Title: KAT – Kynurenine aminotransferase, Aedes aegypti

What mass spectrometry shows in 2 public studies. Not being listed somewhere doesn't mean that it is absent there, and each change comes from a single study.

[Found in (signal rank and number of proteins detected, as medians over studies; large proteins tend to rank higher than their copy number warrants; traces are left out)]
• midgut	no. 920 of 2900 (1 study)
• testis (Aedes aegypti with Wolbachia pipientis)	no. 850 of 2400 (1 study)

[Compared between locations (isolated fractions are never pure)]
• early embryo vs testis — Aedes aegypti — 11-fold lower (n=3)